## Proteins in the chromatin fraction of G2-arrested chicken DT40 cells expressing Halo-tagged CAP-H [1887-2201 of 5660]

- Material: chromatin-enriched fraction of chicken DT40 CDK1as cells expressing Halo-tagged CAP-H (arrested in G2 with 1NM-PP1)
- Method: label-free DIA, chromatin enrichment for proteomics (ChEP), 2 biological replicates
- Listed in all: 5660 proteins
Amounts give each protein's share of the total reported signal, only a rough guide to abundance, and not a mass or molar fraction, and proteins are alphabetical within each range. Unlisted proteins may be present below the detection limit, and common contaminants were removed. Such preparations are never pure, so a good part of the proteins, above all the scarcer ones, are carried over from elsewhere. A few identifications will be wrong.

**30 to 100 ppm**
- 5-MCDG – G/T mismatch DNA glycosylase
- A0A8V0X667 – Uncharacterized protein
- A0A8V0X6G2 – RING-type E3 ubiquitin transferase
- A0A8V0XBB3 – CMP/dCMP-type deaminase domain-containing protein
- A0A8V0XM53 – Uncharacterized protein
- A0A8V0YLZ9 – Histone H2A
- A0A8V1A3B5 – Ig-like domain-containing protein
- ACAT1 – acetyl-CoA C-acetyltransferase
- ACD – Shelterin complex subunit TPP1/Est3 domain-containing protein
- ACTR10 – Actin related protein 10
- ADRM1 – Adhesion regulating molecule 1
- AEBP2 – AE binding protein 2
- AGFG1 – ArfGAP with FG repeats 1
- ANKRD10 – Ankyrin repeat domain-containing protein 10
- AP1G1 – AP-1 complex subunit gamma
- ARFGEF2 – ADP ribosylation factor guanine nucleotide exchange factor 2
- ARHGEF6 – Rho guanine nucleotide exchange factor 6
- ARID4A – AT-rich interaction domain 4A
- ARIH2 – RBR-type E3 ubiquitin transferase
- ARMT1 – Sugar phosphate phosphatase
- ARNT – Aryl hydrocarbon receptor nuclear translocator
- ATAD2 – ATPase family AAA domain containing 2
- ATAD2B – ATPase family AAA domain containing 2B
- ATM – non-specific serine/threonine protein kinase
- ATP1A1 – Sodium/potassium-transporting ATPase subunit alpha
- ATP5O – ATP synthase subunit O, mitochondrial
- ATXN7 – Ataxin 7
- BANP – Protein BANP
- BHMT2 – Hcy-binding domain-containing protein
- BRF2 – Transcription factor IIIB 50 kDa subunit
- BRMS1L – Breast cancer metastasis-suppressor 1-like protein
- BTF3L4 – Transcription factor BTF3 homolog 4
- BUB1 – BUB1 mitotic checkpoint serine/threonine kinase
- CAND2 – TATA-binding protein interacting (TIP20) domain-containing protein
- CARNMT1 – Carnosine N-methyltransferase
- CAT – Catalase
- CCDC130 – Probable splicing factor YJU2B
- CCDC174 – Coiled-coil domain-containing protein 174
- CCDC50 – Coiled-coil domain-containing protein 50
- CCDC71L – Coiled-coil domain containing 71 like
- CDC27 – Cell division cycle protein 27 homolog
- CDC45 – Cell division cycle 45
- CDK5RAP2 – CDK5 regulatory subunit-associated protein 2
- CDK7 – Cyclin-dependent kinase 7
- CECR2 – CECR2, histone acetyl-lysine reader
- CENPN – Centromere protein N
- CETN3 – Centrin 3
- CHAMP1 – Chromosome alignment maintaining phosphoprotein 1
- CHD1L – Chromodomain helicase DNA binding protein 1 like
- CHMP7 – Charged multivesicular body protein 7
- CIR1 – Corepressor interacting with RBPJ 1
- CMSS1 – Cms1 ribosomal small subunit homolog (yeast)
- COG5 – Conserved oligomeric Golgi complex subunit 5
- COPS3 – COP9 signalosome complex subunit 3
- COPS5 – COP9 signalosome subunit 5
- CPSF1 – Cleavage and polyadenylation specific factor 1
- CREB1 – cAMP response element-binding protein
- CREBBP – histone acetyltransferase
- CRK – Adapter molecule crk
- CRLF3 – Cytokine receptor like factor 3
- CSNK1D – non-specific serine/threonine protein kinase
- CSRP1 – Cysteine and glycine-rich protein 1
- CTC1 – CST complex subunit CTC1
- CUX1 – Homeobox protein cut-like
- CYP51A1 – Lanosterol 14-alpha demethylase
- DBR1 – Lariat debranching enzyme
- DCAF7 – DDB1 and CUL4 associated factor 7
- DCTN2 – Dynactin subunit 2
- DDB2 – DNA damage-binding protein 2
- DDOST – Dolichyl-diphosphooligosaccharide--protein glycosyltransferase 48 kDa subunit
- DDX55 – ATP-dependent RNA helicase DDX55
- DECR1 – 2,4-dienoyl-CoA reductase 1
- DENND5A – DENN domain containing 5A
- DLAT – Acetyltransferase component of pyruvate dehydrogenase complex
- DLD – Dihydrolipoyl dehydrogenase
- DNAAF5 – Dynein axonemal assembly factor 5
- DOK1 – Docking protein 1
- DPYSL2 – Dihydropyrimidinase-related protein 2
- DR1 – Protein Dr1
- DRG1 – Developmentally regulated GTP binding protein 1
- DRG2 – Developmentally regulated GTP binding protein 2
- DROSHA – ribonuclease III
- DSCC1 – Sister chromatid cohesion protein DCC1
- DUS1L – tRNA-dihydrouridine(16/17) synthase
- DYNLRB1 – Dynein light chain roadblock
- E2F4 – E2F transcription factor 4
- EDC3 – Enhancer of mRNA-decapping protein 3
- EIF1 – Eukaryotic translation initiation factor 1
- eif1ad – Probable RNA-binding protein EIF1AD
- EIF3E – Eukaryotic translation initiation factor 3 subunit E
- EIF3H – Eukaryotic translation initiation factor 3 subunit H
- EIF3J – Eukaryotic translation initiation factor 3 subunit J
- EIF4EBP3 – Ankyrin repeat and KH domain containing 1
- ELMO1 – Engulfment and cell motility 1
- ELOF1 – Transcription elongation factor 1 homolog
- ENGASE – mannosyl-glycoprotein endo-beta-N-acetylglucosaminidase
- ERCC3 – General transcription and DNA repair factor IIH helicase subunit XPB
- ERCC6L – ERCC excision repair 6 like, spindle assembly checkpoint helicase
- ERP44 – Endoplasmic reticulum protein 44
- ESYT1 – Extended synaptotagmin 1
- FAF2 – Fas associated factor family member 2
- FAM120C – Family with sequence similarity 120A
- FAM168A – Family with sequence similarity 168 member A
- FANCA – Fanconi anemia complementation group A
- FANCG – Fanconi anemia complementation group G
- FARSB – Phenylalanine--tRNA ligase beta subunit
- FKBP5 – peptidylprolyl isomerase
- FOXP1 – Forkhead box protein P1
- GBF1 – Golgi brefeldin A resistant guanine nucleotide exchange factor 1
- GCC1 – GRIP and coiled-coil domain containing 1
- GCLC – Glutamate--cysteine ligase
- GFPT1 – glutamine--fructose-6-phosphate transaminase (isomerizing)
- GSR – glutathione-disulfide reductase
- GTF3A – Transcription factor IIIA
- HDLBP – Vigilin
- HEXIM1 – HEXIM P-TEFb complex subunit 1
- HIRA – Protein HIRA
- HN1 – Hematological and neurological expressed 1
- HSD17B12 – 3-ketoacyl-CoA reductase
- HSF2 – Heat shock factor protein 2
- HYOU1 – Hypoxia up-regulated protein 1
- IARS – isoleucine--tRNA ligase
- IGHMBP2 – DNA helicase
- IMPDH2 – Inosine-5'-monophosphate dehydrogenase
- INTS6L – Integrator complex subunit 6 like
- IRF2BP2 – Interferon regulatory factor 2 binding protein 2
- IST1 – IST1 homolog
- KANSL1 – KAT8 regulatory NSL complex subunit 1
- KAT2A – Histone acetyltransferase
- KAT7 – histone acetyltransferase
- KAT8 – Histone acetyltransferase
- KIF15 – Kinesin family member 15
- KIF18A – Kinesin-like protein
- KIN – Kin17 DNA and RNA binding protein
- KLHL15 – Kelch-like protein 15
- KNSTRN – Kinetochore-localized astrin/SPAG5 binding protein
- LARP1 – La ribonucleoprotein 1, translational regulator
- LARS – leucine--tRNA ligase
- LDB1 – LIM domain-binding protein 1
- LIMD1 – LIM domain-containing protein 1
- LMAN2 – Lectin, mannose binding 2
- LOC101748353 – DUF5577 domain-containing protein
- LOC107050614 – Prefoldin subunit 6
- LOC107050717 – Calumenin
- LOC121106916 – Death domain-associated protein 6
- LOC121111906 – General transcription factor IIIC subunit 4
- LOC415641 – Golgin subfamily B member 1-like
- LOC422426 – RING-type domain-containing protein
- LOC424919 – Deoxyribodipyrimidine photo-lyase
- LOC426355 – Myb/SANT-like DNA-binding domain-containing protein
- LOC427025 – Nipped-B protein
- LPXN – Leupaxin
- LSG1 – Large subunit GTPase 1 homolog
- MAP2 – Microtubule-associated protein
- MAP2K4 – mitogen-activated protein kinase kinase
- MAP3K3 – mitogen-activated protein kinase kinase kinase
- MAPK3 – Mitogen-activated protein kinase 1
- MAU2 – MAU2 chromatid cohesion factor homolog
- MCM9 – DNA helicase MCM9
- MED13 – Mediator of RNA polymerase II transcription subunit 13
- MED15 – Mediator of RNA polymerase II transcription subunit 15
- MED8 – Mediator of RNA polymerase II transcription subunit 8
- MEIS1 – Meis homeobox 1
- METTL14 – N(6)-adenosine-methyltransferase non-catalytic subunit METTL14
- MNAT1 – CDK-activating kinase assembly factor MAT1
- MRE11 – Double-strand break repair protein
- MRPL41 – Mitochondrial ribosomal protein L41
- MRPS31 – Small ribosomal subunit protein mS31
- MRPS36 – Mitochondrial ribosomal protein S36
- MTHFD2 – Bifunctional methylenetetrahydrofolate dehydrogenase/cyclohydrolase, mitochondrial
- MVP – Major vault protein
- MYL6 – Myosin, light chain 6, alkali, smooth muscle and non-muscle
- N4BP1 – NEDD4-binding protein 1
- NAF1 – H/ACA ribonucleoprotein complex non-core subunit NAF1
- NANS – N-acetylneuraminate synthase
- NARS – Asparagine--tRNA ligase, cytoplasmic
- NCDN – Neurochondrin
- NCF1C – Neutrophil cytosolic factor 1C pseudo
- NCOA2 – Nuclear receptor coactivator
- NEK1 – non-specific serine/threonine protein kinase
- NEMP1 – Nuclear envelope integral membrane protein 1
- NET1 – Neuroepithelial cell transforming 1
- NEUROD2 – Neurogenic differentiation factor
- NFS1 – cysteine desulfurase
- NFYB – Nuclear transcription factor Y subunit beta
- NMRK2 – Nicotinamide riboside kinase 2
- NRDC – Nardilysin convertase
- Nsl1/DC31 – NSL1, MIS12 kinetochore complex component
- NT5DC1 – 5'-nucleotidase domain containing 1
- NTMT1 – protein N-terminal methyltransferase
- NUBP2 – Cytosolic Fe-S cluster assembly factor NUBP2
- NUCKS1 – Nuclear casein kinase and cyclin dependent kinase substrate 1
- NUTF2 – Nuclear transport factor 2
- ODF2 – Outer dense fiber protein 2
- P20763 – Ig lambda chain C region
- P21869 – Casein kinase II subunit alpha'
- PAAF1 – Proteasomal ATPase-associated factor 1
- PAX5 – Paired box 5
- PCASP2 – Paracaspase 2
- PEX1 – Peroxisomal ATPase PEX1
- PFDN1 – Prefoldin subunit 1
- PGM3 – Phosphoacetylglucosamine mutase
- PIK3AP1 – Phosphoinositide 3-kinase adapter protein 1
- PLEKHA2 – Pleckstrin homology domain containing A2
- POLL – DNA polymerase lambda
- POLR2D – RNA polymerase II subunit D
- POLR2H – RNA polymerase II subunit H
- PPIL3 – Peptidyl-prolyl cis-trans isomerase-like 3
- PPM1A – Protein phosphatase 1A
- PPME1 – Protein phosphatase methylesterase 1
- PPP1CC – Serine/threonine-protein phosphatase
- PRDX4 – thioredoxin-dependent peroxiredoxin
- PSMD10 – Proteasome 26S subunit, non-ATPase 10
- PSMD4 – 26S proteasome non-ATPase regulatory subunit 4
- PSMD6 – 26S proteasome non-ATPase regulatory subunit 6
- PTPN23 – Protein tyrosine phosphatase non-receptor type 23
- PTPRE – Protein tyrosine phosphatase receptor type E
- PUM1 – Pumilio homolog 1
- RAB10 – Ras-related protein Rab-10
- RAB18 – Ras-related protein Rab-18
- RAB5C – Ras-related protein Rab-5C
- RAD17 – RAD17 checkpoint clamp loader component
- RAD50 – RAD50 double strand break repair protein
- RAD51A – DNA repair protein RAD51 homolog 1
- RAD51C – DNA repair protein RAD51 homolog 3
- RAP1B – Ras-related protein Rap-1b
- RBBP7 – Histone-binding protein RBBP7
- RECQL – ATP-dependent DNA helicase
- REXO1 – RNA exonuclease 1 homolog
- RFTN1 – Raftlin
- RHOA – Ras homolog family member A
- RNF2 – E3 ubiquitin-protein ligase RING2
- RNGTT – mRNA-capping enzyme
- RPA2 – Replication factor A protein 2
- RPAP3 – RNA polymerase II-associated protein 3
- RPL31 – Large ribosomal subunit protein eL31
- RPL38 – Large ribosomal subunit protein eL38
- RPP30 – Ribonuclease P/MRP subunit p30
- RPS15 – Small ribosomal subunit protein uS19
- RPS21 – Ribosomal protein S21
- RPS24 – 40S ribosomal protein S24
- RPS28 – Small ribosomal subunit protein eS28
- RSRP1 – Arginine/serine-rich protein 1
- RTCA – RNA 3'-terminal phosphate cyclase
- SCCPDH – Saccharopine dehydrogenase-like oxidoreductase
- SCD – stearoyl-CoA 9-desaturase
- SEC24B – SEC24 homolog B, COPII coat complex component
- SEPTIN9 – Septin 9
- SETDB1 – SET domain bifurcated histone lysine methyltransferase 1
- SF3B5 – Splicing factor 3B subunit 5
- SIN3B – SIN3 transcription regulator family member B
- SIRT1 – Sirtuin 1
- SKA3 – Spindle and kinetochore-associated protein 3
- SKIC8 – Superkiller complex protein 8
- SLK – non-specific serine/threonine protein kinase
- SMAP – Small acidic protein
- SMN – Survival of motor neuron
- SNX12 – Sorting nexin 12
- SNX3 – Sorting nexin 3
- SOAT1 – Sterol O-acyltransferase 1
- SOD1 – Superoxide dismutase [Cu-Zn]
- SORD – Sorbitol dehydrogenase
- SPC25 – Kinetochore protein SPC25
- SPECC1L – Cytospin-A
- SRP68 – Signal recognition particle subunit SRP68
- STAMBP – STAM binding protein
- STAT4 – Signal transducer and activator of transcription
- STEEP1 – STING ER exit protein
- STIM2 – Stromal interaction molecule 2
- STK38 – Serine/threonine kinase 38
- STK38L – Serine/threonine kinase 38 like
- STK4 – Serine/threonine-protein kinase 4
- STT3B – dolichyl-diphosphooligosaccharide--protein glycotransferase
- STXBP3 – Syntaxin binding protein 3
- SUGT1 – SGT1 homolog, MIS12 kinetochore complex assembly cochaperone
- SWAP70 – Switch-associated protein 70
- SYNDIG1 – Synapse differentiation-inducing gene protein 1
- TBC1D15 – TBC1 domain family member 15
- TBCC – Tubulin folding cofactor C
- TBCD – Tubulin-specific chaperone D
- TBCE – Tubulin-specific chaperone E
- TBP – TATA-box-binding protein
- TDP2 – Tyrosyl-DNA phosphodiesterase 2
- TERF2IP – Telomeric repeat-binding factor 2-interacting protein 1
- TFAP4 – Transcription factor AP-4
- TGS1 – Trimethylguanosine synthase
- TLK2 – Tousled like kinase 2
- TMF1 – TATA element modulatory factor 1
- TOE1 – Target of EGR1, exonuclease
- TPT1 – Translationally-controlled tumor protein homolog
- TRAF3IP3 – TRAF3 interacting protein 3
- TUBGCP3 – Gamma-tubulin complex component
- UBE2K – Ubiquitin conjugating enzyme E2 K
- UCK2 – uridine/cytidine kinase
- USP13 – Ubiquitin carboxyl-terminal hydrolase 13
- USP4 – Ubiquitin carboxyl-terminal hydrolase
- VPS13A – Vacuolar protein sorting 13 homolog A
- VRK3 – Protein kinase domain-containing protein
- WDR55 – WD repeat-containing protein 55
- WHSC1L1 – Nuclear receptor binding SET domain protein 3
- ZCCHC7 – Zinc finger CCHC domain-containing protein 7
- ZEB1 – Zinc finger E-box-binding homeobox 1
- ZMPSTE24 – CAAX prenyl protease
- ZNF276 – Zinc finger protein 276
- ZNF277 – Zinc finger protein 277
- ZNF280D – Zinc finger protein 280D
- ZNF395 – Zinc finger protein 395
- ZNF512B – C2H2-type domain-containing protein
- ZNF609 – Zinc finger protein 609
- ZNF622 – Zinc finger protein 622
- ZNF654 – Zinc finger protein 654
- ZNF830 – Zinc finger protein 830
- ZNHIT6 – Zinc finger HIT-type containing 6
- ZPR1 – ZPR1 zinc finger
- ZZEF1 – Zinc finger ZZ-type and EF-hand domain containing 1